**Girdin, Girdin, isoform A in Drosophila melanogaster**

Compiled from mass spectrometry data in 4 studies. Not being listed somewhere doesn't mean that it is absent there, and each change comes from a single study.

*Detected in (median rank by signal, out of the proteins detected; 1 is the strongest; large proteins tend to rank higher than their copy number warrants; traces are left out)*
S2R+ cells — no. 1200 of 4200 (1 study)
testis — no. 3300 of 5700 (1 study)
prepupa — no. 4200 of 6900 (1 study)

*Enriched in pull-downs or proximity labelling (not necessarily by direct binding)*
MIM-Emerald pull-down vs yw control pull-down [anti-GFP pull-downs from salivary glands of third instar Drosophila melanogaster larvae]: 4.3x (n=4)